**Emiliania huxleyi Thioredoxin domain-containing protein (EMIHUDRAFT_447219)**

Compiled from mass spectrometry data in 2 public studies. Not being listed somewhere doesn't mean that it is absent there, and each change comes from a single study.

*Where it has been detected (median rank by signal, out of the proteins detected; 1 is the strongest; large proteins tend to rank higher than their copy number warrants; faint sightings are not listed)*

* cultured cells — rank 730 of 2300 (2 studies, 540 to 920)

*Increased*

* 100 nM HHQ vs DMSO control [Emiliania huxleyi cultures]: 1.5× (n=4)
* 100 ng/ml HHQ vs DMSO vehicle control [axenic Emiliania huxleyi CCMP2090 cultures]: 1.6× (n=4)